# LOC101263553 – Ras-related protein Rab7, Solanum lycopersicum

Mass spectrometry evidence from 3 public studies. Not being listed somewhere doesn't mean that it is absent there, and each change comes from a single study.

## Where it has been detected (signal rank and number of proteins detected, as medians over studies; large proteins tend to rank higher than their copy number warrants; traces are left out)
- leaf | rank 620 of 2100 (1 study)
- stamen | rank 1200 of 2100 (1 study)

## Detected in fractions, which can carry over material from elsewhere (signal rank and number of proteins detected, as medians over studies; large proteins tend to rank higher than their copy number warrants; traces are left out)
- phloem exudate | rank 430 of 1900 (1 study)